== CRYBA1 (Beta-crystallin A3), Bos taurus [P11843] ==

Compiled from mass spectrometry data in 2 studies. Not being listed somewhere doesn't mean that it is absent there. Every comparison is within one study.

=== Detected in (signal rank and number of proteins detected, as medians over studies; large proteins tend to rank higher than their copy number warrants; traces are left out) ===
  vitreous humor; rank 79 of 1200 (1 study)

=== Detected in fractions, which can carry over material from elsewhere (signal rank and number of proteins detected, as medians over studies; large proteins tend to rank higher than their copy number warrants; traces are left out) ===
  lens cortex, soluble fraction; rank 4 of 710 (1 study)
  lens cortex, insoluble fraction; rank 18 of 1200 (1 study)

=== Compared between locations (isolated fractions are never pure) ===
  outer cortex region 1 vs outer cortex region 2 — soluble fraction of lens cortex fiber cells from bovine lenses — 1.5× lower (n=4)